== Hex3Cer 18:1;O2/24:0 ==

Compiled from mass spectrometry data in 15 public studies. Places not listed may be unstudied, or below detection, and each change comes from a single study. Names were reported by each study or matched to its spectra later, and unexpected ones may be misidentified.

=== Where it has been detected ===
* blood plasma (Homo sapiens) | 4 studies
* blood plasma (Mus musculus) | 3 studies
* Angus cells (Canis lupus familiaris) | 1 study
* Bliley cells (Canis lupus familiaris) | 1 study
* CML6M cells (Canis lupus familiaris) | 1 study
* CMT27 cells (Canis lupus familiaris) | 1 study
* CTAC cells (Canis lupus familiaris) | 1 study
* SB cells (Canis lupus familiaris) | 1 study
* Tyler1 cells (Canis lupus familiaris) | 1 study
* Tyler2 cells (Canis lupus familiaris) | 1 study
* subcutaneous adipose tissue (Homo sapiens) | 1 study
* visceral adipose tissue (Homo sapiens) | 1 study
* bone (Homo sapiens) | 1 study
* A375 cells (Homo sapiens) | 1 study
* MIA PaCa-2 cells (Homo sapiens) | 1 study
* blood (Homo sapiens) | 1 study
* HT-1080 cells (Homo sapiens) | 1 study
* heart (Mus musculus) | 1 study
* heart ventricle (Mus musculus) | 1 study

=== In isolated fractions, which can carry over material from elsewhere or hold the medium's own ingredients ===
* kidney cortex, mitochondria (Rattus norvegicus) | 1 study

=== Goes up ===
* dilated cardiomyopathy vs non-transgenic, both on standard chow — ventricles of 26-week-old female mice — 3.5x (n=8)

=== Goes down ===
* alkylglycerol diet vs standard chow, in dilated cardiomyopathy — ventricles of 26-week-old female mice — 3.8x (n=7)